Title: Acidic leucine-rich nuclear phosphoprotein 32-related protein 2 (T19H12.2) in Caenorhabditis elegans

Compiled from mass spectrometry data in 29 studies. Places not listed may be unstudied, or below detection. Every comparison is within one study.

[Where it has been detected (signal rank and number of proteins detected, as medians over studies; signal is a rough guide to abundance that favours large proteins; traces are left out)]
* embryo; #220 of 1900 (1 study)
* whole body; #540 of 4900 (8 studies, middle half 360 to 880)
* whole organism; #550 of 4100 (6 studies, 100 to 1100)
* whole animal; #730 of 4700 (4 studies, 680 to 1100)
* whole worm; #500 of 1400 (1 study)
* L4 larva; #1200 of 6000 (1 study)
* gonad; #840 of 2500 (1 study)
* germline; #480 of 720 (1 study)
* intestine; #840 of 2100 (1 study)
* adult worm; #1200 of 2100 (1 study)
* gravid adult; #1500 of 3400 (1 study)
* young adult; #2200 of 5200 (2 studies, 1800 to 2600)
* dauer larva; #2000 of 3100 (1 study)

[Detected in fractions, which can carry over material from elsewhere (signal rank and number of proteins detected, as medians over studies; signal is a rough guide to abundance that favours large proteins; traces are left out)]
* whole-animal lysate, soluble fraction; #650 of 4000 (1 study)

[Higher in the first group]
* adult day 10 vs adult day 1 [single whole adult Caenorhabditis elegans worms]: 2.7× (n=10)
* adult day 5 vs adult day 1 [single whole adult Caenorhabditis elegans worms]: 1.6× (n=11)
* adult day 10 vs adult day 5 [single whole adult Caenorhabditis elegans worms]: 1.6× (n=10)
* day 6 vs day 0, wild type [insoluble protein aggregates from Caenorhabditis elegans]: 1.9× (n=3)
* ufd-3 mutant vs wild type [whole Caenorhabditis elegans worms]: 1.7× (n=3)
* day 5 vs day 1 of adulthood, wild type [whole adult C. elegans worms]: 1.8× (n=4)
* adult day 12 vs adult day 2, both control RNAi [whole adult Caenorhabditis elegans worms fed E. coli HT115]: 1.7× (n=5)
* 200 µg/mL silica nanoparticles vs water mock control [whole 4-day-old adult Caenorhabditis elegans EG1285 unc-47p::GFP GABAergic reporter worms]: 1.7× (n=6)
* cisplatin (300 ug/ml, 6 h) vs untreated [1-day-old adult Caenorhabditis elegans wild-type worms]: 2.1× (n=4)

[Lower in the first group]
* added Hsp16.2 vs no added chaperone [insoluble fraction of lysate from non-synchronized hsp-17 deletion Caenorhabditis elegans heated at 37 °C]: 3.9× (n=4)
* added Sip1 vs no added chaperone [insoluble fraction of lysate from non-synchronized hsp-17 deletion Caenorhabditis elegans heated at 37 °C]: 7.1× (n=4)
* tif-1A RNAi vs control RNAi at adult day 12 [whole adult Caenorhabditis elegans worms fed E. coli HT115]: 1.5× (n=5)

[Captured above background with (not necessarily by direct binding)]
* GCN-1 pull-down vs N2 control [GFP-Trap pull-downs from Caenorhabditis elegans]: 3.3× (n=3)

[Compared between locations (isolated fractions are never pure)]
* gonad vs intestine, tissue pooled from five worms [Caenorhabditis elegans]: 2.1× higher (n=4)
* gonad vs intestine [Caenorhabditis elegans]: 29× higher (n=3)